DNAI4 (Dynein axonemal intermediate chain 4) in Homo sapiens [Q5VTH9]

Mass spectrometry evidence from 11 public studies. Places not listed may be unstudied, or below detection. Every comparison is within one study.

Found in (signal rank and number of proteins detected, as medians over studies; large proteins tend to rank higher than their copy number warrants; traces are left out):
sperm: rank 1700 of 5000 (5 studies, 1300 to 2500)
small airway: rank 1800 of 2600 (1 study)
honeycomb cyst airway: rank 2400 of 3500 (1 study)
nasal epithelium ALI culture: rank 2600 of 4300 (1 study)
nasal epithelium ALI culture (Homo sapiens with Severe acute respiratory syndrome coronavirus 2): rank 2800 of 4300 (1 study)
A673 cells: rank 4100 of 6300 (1 study)
PANC-1 cells: rank 5600 of 8600 (1 study)

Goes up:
human iPSC-derived cardiomyocytes | day 60 vs day 5 of maturation, cTnC D65A mutant | 4.5× (n=3)

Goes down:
laser-microdissected epithelial cells from human fallopian tube lesions and high-grade serous carcinoma | invasive carcinoma vs FOXJ1-negative epithelium | quantified only in FOXJ1 negative (n=6)